Title: Sus scrofa NP_001230424.1, cytoplasmic dynein 1 intermediate chain 2

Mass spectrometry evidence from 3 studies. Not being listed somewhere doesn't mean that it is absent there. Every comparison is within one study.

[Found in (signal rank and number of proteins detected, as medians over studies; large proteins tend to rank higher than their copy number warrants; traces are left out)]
  muscle satellite cells | rank 1100 of 2700 (1 study)
  skeletal muscle | rank 930 of 1800 (2 studies, 930 to 940)
  heart | rank 930 of 1700 (1 study)
  skeletal muscle (thigh) | rank 950 of 1700 (1 study)
  skeletal muscle (upper arm) | rank 940 of 1600 (1 study)

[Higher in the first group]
  DMD exon 52 deletion vs wild type, younger than 1 week — skeletal muscle of domestic pigs — 1.5× (n=4)